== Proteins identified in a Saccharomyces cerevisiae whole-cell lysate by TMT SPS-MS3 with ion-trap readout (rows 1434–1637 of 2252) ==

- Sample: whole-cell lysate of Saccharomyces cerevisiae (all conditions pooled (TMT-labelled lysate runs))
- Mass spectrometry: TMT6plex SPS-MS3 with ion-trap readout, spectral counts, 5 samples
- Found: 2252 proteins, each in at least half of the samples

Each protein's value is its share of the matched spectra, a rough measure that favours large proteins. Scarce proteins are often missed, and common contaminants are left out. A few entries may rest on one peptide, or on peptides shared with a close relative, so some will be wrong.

1434. Putative magnesium-dependent phosphatase YER134C (YER134C) [140 ppm]
1435. D-lactate dehydrogenase [cytochrome] 1, mitochondrial (DLD1) [140 ppm]
1436. Cytochrome b-c1 complex subunit 6, mitochondrial (QCR6) [140 ppm]
1437. GTP-binding protein RHO5 (RHO5) [140 ppm]
1438. Golgi to ER traffic protein 4 (GET4) [140 ppm]
1439. Adenylyltransferase and sulfurtransferase UBA4 (UBA4) [140 ppm]
1440. Vacuolar protein sorting-associated protein 17 (VPS17) [140 ppm]
1441. Isoamyl acetate-hydrolyzing esterase (IAH1) [140 ppm]
1442. U3 small nucleolar RNA-associated protein MPP10 (MPP10) [140 ppm]
1443. Protein DOA1 (DOA1) [140 ppm]
1444. Protein FMP52, mitochondrial (FMP52) [140 ppm]
1445. [PIN+] prion protein RNQ1 (RNQ1) [140 ppm]
1446. Ribonucleotide reductase inhibitor protein SML1 (SML1) [140 ppm]
1447. Nucleus-vacuole junction protein 2 (NVJ2) [140 ppm]
1448. ADP,ATP carrier protein 3 (AAC3) [140 ppm]
1449. Pre-rRNA-processing protein IPI3 (IPI3) [140 ppm]
1450. Uncharacterized membrane protein YML131W (YML131W) [140 ppm]
1451. Translation machinery-associated protein 20 (TMA20) [140 ppm]
1452. Binder of USO1 and GRH1 protein 1 (BUG1) [140 ppm]
1453. Flavin carrier protein 2 (FLC2) [140 ppm]
1454. Shuttling pre-60S factor ECM1 (ECM1) [140 ppm, found in 4 of 5]
1455. Phospholipid-transporting ATPase DNF1 (DNF1) [140 ppm, found in 4 of 5]
1456. Mitochondrial oxaloacetate transport protein (OAC1) [140 ppm]
1457. Prefoldin subunit 1 (PFD1) [140 ppm]
1458. Multiple RNA-binding domain-containing protein 1 (MRD1) [140 ppm]
1459. Protein NSG2 (NSG2) [140 ppm]
1460. Mitofissin (ATG44) [140 ppm]
1461. Ribosome-associated molecular chaperone SSB2 (SSB2) [140 ppm]
1462. Protein RFS1 (RFS1) [140 ppm]
1463. Protein transport protein SSS1 (SSS1) [140 ppm]
1464. BolA-like protein 1 (BOL1) [140 ppm]
1465. Cytochrome b5 (CYB5) [140 ppm]
1466. Probable secreted beta-glucosidase UTH1 (UTH1) [140 ppm]
1467. Protein kinase C-like 1 (PKC1) [140 ppm]
1468. Mitochondrial genome maintenance protein MGM101 (MGM101) [140 ppm]
1469. Uncharacterized TLC domain-containing protein YPR114W (YPR114W) [140 ppm]
1470. Pyridoxal phosphate homeostasis protein (YBL036C) [140 ppm]
1471. 1,4-alpha-glucan-branching enzyme (GLC3) [140 ppm]
1472. Ribosomal RNA-processing protein 1 (RRP1) [140 ppm]
1473. Ubiquitin carboxyl-terminal hydrolase 14 (UBP14) [140 ppm]
1474. tRNA-dihydrouridine(47) synthase [NAD(P)(+)] (DUS3) [140 ppm]
1475. 6,7-dimethyl-8-ribityllumazine synthase (RIB4) [140 ppm]
1476. Ceramide synthase subunit LIP1 (LIP1) [140 ppm]
1477. Hsp70 nucleotide exchange factor FES1 (FES1) [140 ppm]
1478. Peptide methionine sulfoxide reductase 2 (MXR2) [140 ppm]
1479. Uncharacterized protein YIL002W-A (YIL002W-A) [140 ppm]
1480. Phosphatidylglycerol phospholipase C (PGC1) [140 ppm]
1481. Replication factor C subunit 5 (RFC5) [140 ppm]
1482. CDP-diacylglycerol--serine O-phosphatidyltransferase (CHO1) [140 ppm]
1483. Ankyrin repeat-containing protein YGL242C (YGL242C) [140 ppm]
1484. CUP1-1-like protein (YHR053C) [140 ppm]
1485. Endoplasmic reticulum transmembrane protein 3 (YET3) [140 ppm]
1486. Nuclear protein localization protein 4 (NPL4) [140 ppm]
1487. Chromatin structure-remodeling complex subunit RSC7 (NPL6) [140 ppm]
1488. Transposon Ty1-BL Gag-Pol polyprotein (TY1B-BL/TY1B-MR1) [140 ppm]
1489. Serine/threonine-protein kinase SCH9 (SCH9) [140 ppm]
1490. Carboxypeptidase Y inhibitor (TFS1) [140 ppm]
1491. SAGA complex/NuA4 acetyltransferase complex subunit TRA1 (TRA1) [140 ppm]
1492. CCR4-associated factor 16 (CAF16) [140 ppm]
1493. Mitochondrial hydrolase YKR070W (YKR070W) [140 ppm]
1494. ADP-ribosylation factor GTPase-activating protein effector protein 2 (AGE2) [140 ppm, found in 4 of 5]
1495. Meiotic sister chromatid recombination protein 1 (MSC1) [140 ppm]
1496. Lysophosphatidic acid:oleoyl-CoA acyltransferase 1 (LOA1) [140 ppm]
1497. Ribosomal RNA small subunit methyltransferase NEP1 (EMG1) [140 ppm]
1498. E3 ubiquitin-protein ligase listerin (RKR1) [140 ppm, found in 4 of 5]
1499. Mannosyl-oligosaccharide glucosidase (CWH41) [140 ppm]
1500. Mitochondrial inner membrane i-AAA protease supercomplex subunit YME1 (YME1) [140 ppm]
1501. 5'-AMP-activated protein kinase subunit gamma (SNF4) [140 ppm]
1502. Non-classical export protein 2 (NCE102) [140 ppm]
1503. Protein EAP1 (EAP1) [140 ppm]
1504. Protein CAF40 (CAF40) [140 ppm]
1505. General amino acid permease AGP1 (AGP1) [140 ppm]
1506. Serine/threonine protein kinase KIN1 (KIN1) [140 ppm]
1507. Large ribosomal subunit protein mL50 (MRPL13) [140 ppm, found in 4 of 5]
1508. Multifunctional methyltransferase subunit TRM112 (TRM112) [140 ppm]
1509. ATP-dependent helicase FUN30 (FUN30) [140 ppm, found in 4 of 5]
1510. Pheromone alpha factor receptor (STE2) [140 ppm]
1511. GTP cyclohydrolase 1 (FOL2) [140 ppm]
1512. Protein ERP2 (ERP2) [140 ppm, found in 4 of 5]
1513. Mediator of RNA polymerase II transcription subunit 14 (RGR1) [140 ppm, found in 4 of 5]
1514. Nucleoporin NUP85 (NUP85) [140 ppm]
1515. Uncharacterized GTP-binding protein YGR210C (YGR210C) [140 ppm]
1516. Protein SOP4 (SOP4) [140 ppm]
1517. DNA-directed RNA polymerase II subunit RPB9 (RPB9) [140 ppm]
1518. Coatomer subunit epsilon (SEC28) [140 ppm]
1519. Protein NSG1 (NSG1) [140 ppm]
1520. Small nuclear ribonucleoprotein-associated protein B (SMB1) [140 ppm, found in 4 of 5]
1521. Regulator of ribosome biosynthesis (RRS1) [140 ppm]
1522. Nucleoporin NDC1 (NDC1) [140 ppm]
1523. Ribosomal lysine N-methyltransferase 4 (RKM4) [140 ppm]
1524. Sulfite reductase [NADPH] subunit beta (MET5) [140 ppm]
1525. ADP,ATP carrier protein 1 (AAC1) [140 ppm, found in 4 of 5]
1526. Protein phosphatase 2C homolog 7, mitochondrial (PTC7) [140 ppm]
1527. Protein transport protein SFT2 (SFT2) [140 ppm]
1528. Large ribosomal subunit protein uL10m (MRPL11) [140 ppm]
1529. Cytoplasmic export protein 1 (CEX1) [140 ppm]
1530. Peptidyl-tRNA hydrolase 2 (PTH2) [140 ppm, found in 4 of 5]
1531. Golgi apparatus membrane protein TVP23 (TVP23) [140 ppm]
1532. Signal recognition particle receptor subunit beta (SRP102) [140 ppm]
1533. DNA-directed RNA polymerase II subunit RPB4 (RPB4) [140 ppm]
1534. Large ribosomal subunit protein uL11m (MRPL19) [140 ppm]
1535. Glycerol 2-dehydrogenase (NADP(+)) (GCY1) [140 ppm]
1536. Peroxisomal membrane protein PMP27 (PEX11) [140 ppm]
1537. DNA-directed RNA polymerases I and III subunit RPAC2 (RPC19) [140 ppm, found in 4 of 5]
1538. Peroxisomal membrane protein PEX30 (PEX30) [140 ppm]
1539. Probable thioesterase YBR096W (YBR096W) [140 ppm]
1540. Vacuolar amino acid transporter 1 (AVT1) [140 ppm, found in 4 of 5]
1541. Transposon Ty2-B Gag-Pol polyprotein (TY2B-B/TY2B-DR1) [130 ppm, found in 3 of 5]
1542. Vacuolar serine-type carboxypeptidase ATG42 (ATG42) [120 ppm]
1543. Ribosome production factor 1 (RPF1) [120 ppm, found in 4 of 5]
1544. Protein SUR7 (SUR7) [120 ppm, found in 4 of 5]
1545. Exosome complex component RRP45 (RRP45) [120 ppm]
1546. Nucleoporin NUP157 (NUP157) [110 ppm]
1547. Uncharacterized protein YMR178W (YMR178W) [110 ppm]
1548. Nucleoporin NUP170 (NUP170) [110 ppm]
1549. Exosome complex component CSL4 (CSL4) [110 ppm]
1550. Inclusion body clearance protein IML2 (IML2) [110 ppm]
1551. Damage response protein 1 (DAP1) [110 ppm]
1552. Uncharacterized oxidoreductase YNL181W (PBR1) [110 ppm, found in 4 of 5]
1553. Phosphatidylglycerol/phosphatidylinositol transfer protein (NPC2) [110 ppm, found in 4 of 5]
1554. SIT4-associating protein SAP155 (SAP155) [110 ppm]
1555. Small nuclear ribonucleoprotein Sm D1 (SMD1) [110 ppm]
1556. Lysophospholipid acyltransferase (ALE1) [110 ppm, found in 4 of 5]
1557. Sphingolipid C4-hydroxylase SUR2 (SUR2) [110 ppm]
1558. Autophagy-related protein 21 (ATG21) [110 ppm]
1559. Protein PAL1 (PAL1) [110 ppm, found in 4 of 5]
1560. Phosphomevalonate kinase (ERG8) [110 ppm]
1561. Antiviral protein SKI8 (SKI8) [110 ppm, found in 4 of 5]
1562. Protein HLJ1 (HLJ1) [110 ppm, found in 4 of 5]
1563. THO complex subunit 2 (THO2) [110 ppm]
1564. ATP synthase subunit d, mitochondrial (ATP7) [110 ppm]
1565. Sorting nexin MVP1 (MVP1) [110 ppm]
1566. Protein SIP5 (SIP5) [110 ppm]
1567. Mediator of RNA polymerase II transcription subunit 5 (NUT1) [110 ppm]
1568. YIL148W [110 ppm, found in 4 of 5]
1569. Cyclin-dependent protein kinase PHO85 (PHO85) [110 ppm]
1570. Clathrin coat assembly protein AP180B (YAP1802) [110 ppm]
1571. Protease A inhibitor 3 (PAI3) [110 ppm, found in 4 of 5]
1572. Type 2A phosphatase-associated protein 42 (TAP42) [110 ppm]
1573. Actin-related protein 4 (ARP4) [110 ppm]
1574. Negative cofactor 2 complex subunit alpha (BUR6) [110 ppm, found in 4 of 5]
1575. Tyrosine-protein phosphatase YVH1 (YVH1) [110 ppm]
1576. Restriction of telomere capping protein 3 (RTC3) [110 ppm]
1577. Mitochondrial import inner membrane translocase subunit TIM14 (PAM18) [110 ppm]
1578. Partitioning protein REP2 (REP2) [110 ppm]
1579. Protein SDA1 (SDA1) [110 ppm]
1580. Alpha-mannosidase (AMS1) [110 ppm]
1581. Xanthine phosphoribosyltransferase 1 (XPT1) [110 ppm, found in 4 of 5]
1582. mRNA stability protein IGO1 (IGO1) [110 ppm]
1583. Glutathione-independent glyoxalase HSP31 (HSP31) [110 ppm]
1584. ISWI one complex protein 2 (IOC2) [110 ppm]
1585. Protein STE12 (STE12) [110 ppm]
1586. Phosphopantothenoylcysteine decarboxylase subunit SIS2 (SIS2) [110 ppm]
1587. Casein kinase I homolog 3 (YCK3) [110 ppm]
1588. Chromatin-remodeling ATPase INO80 (INO80) [110 ppm, found in 4 of 5]
1589. ATP synthase subunit H, mitochondrial (ATP14) [110 ppm, found in 4 of 5]
1590. Protein NRD1 (NRD1) [110 ppm]
1591. Homocitrate synthase, cytosolic isozyme (LYS20) [110 ppm]
1592. GDP-mannose transporter 1 (VRG4) [110 ppm]
1593. Long-chain-fatty-acid--CoA ligase 3 (FAA3) [110 ppm, found in 4 of 5]
1594. Class E vacuolar protein-sorting machinery protein HSE1 (HSE1) [110 ppm]
1595. Purine-cytosine permease FCY2 (FCY2) [110 ppm]
1596. U3 small nucleolar RNA-associated protein 9 (UTP9) [110 ppm]
1597. Phosphatidylinositol 4,5-bisphosphate-binding protein SLM1 (SLM1) [110 ppm]
1598. Nucleoporin NUP133 (NUP133) [110 ppm]
1599. Large ribosomal subunit protein uL22m (MRPL22) [110 ppm]
1600. Mitochondrial import inner membrane translocase subunit TIM8 (TIM8) [110 ppm]
1601. Protein YIM1 (YIM1) [110 ppm]
1602. Putative uncharacterized oxidoreductase YGL039W (YGL039W) [110 ppm]
1603. Pyruvate carboxylase 1 (PYC1) [110 ppm, found in 4 of 5]
1604. Oxysterol-binding protein homolog 1 (SWH1) [110 ppm, found in 4 of 5]
1605. Helicase SEN1 (SEN1) [110 ppm]
1606. Vacuolar protein sorting-associated protein 75 (VPS75) [110 ppm]
1607. Thymidylate kinase (CDC8) [110 ppm, found in 4 of 5]
1608. UPF0587 protein YCR090C (YCR090C) [110 ppm, found in 4 of 5]
1609. Small ribosomal subunit protein bS1m (MRP51) [110 ppm, found in 4 of 5]
1610. Protein SSO1 (SSO1) [110 ppm]
1611. mRNA-decapping enzyme subunit 1 (DCP1) [110 ppm]
1612. Uncharacterized vacuolar membrane protein YNL115C (YNL115C) [110 ppm]
1613. Vacuolar protein sorting-associated protein 5 (VPS5) [110 ppm]
1614. Large ribosomal subunit protein uL22A (RPL17A) [110 ppm]
1615. Altered inheritance rate of mitochondria protein 29 (AIM29) [110 ppm]
1616. Invertase 2 (SUC2) [110 ppm]
1617. U3 small nucleolar RNA-associated protein 16 (BUD21) [110 ppm]
1618. mRNA export factor MEX67 (MEX67) [110 ppm]
1619. U3 small nucleolar RNA-associated protein 11 (UTP11) [110 ppm]
1620. Protein YSC84 (YSC84) [110 ppm]
1621. Pre-mRNA-splicing factor SNU114 (SNU114) [110 ppm]
1622. Vacuolar protein sorting-associated protein 29 (VPS29) [110 ppm]
1623. Protein MAK11 (MAK11) [110 ppm]
1624. Protein BFR2 (BFR2) [110 ppm, found in 4 of 5]
1625. Proteasome maturation factor UMP1 (UMP1) [110 ppm, found in 4 of 5]
1626. Uncharacterized RING finger protein YBR062C (YBR062C) [110 ppm]
1627. Histone acetyltransferase type B subunit 2 (HAT2) [110 ppm]
1628. Vacuolar protein sorting-associated protein 45 (VPS45) [110 ppm]
1629. Chromatin structure-remodeling complex subunit RSC4 (RSC4) [110 ppm]
1630. Protein STU2 (STU2) [110 ppm, found in 4 of 5]
1631. Histone chaperone RTT106 (RTT106) [110 ppm]
1632. Protein GTS1 (GTS1) [110 ppm]
1633. U3 small nucleolar ribonucleoprotein protein LCP5 (LCP5) [110 ppm]
1634. Mitochondrial import protein 1 (MIM1) [110 ppm]
1635. Hsp70/Hsp90 co-chaperone CNS1 (CNS1) [110 ppm]
1636. Bud emergence protein 1 (BEM1) [110 ppm]
1637. Dynein light chain 1, cytoplasmic (DYN2) [110 ppm]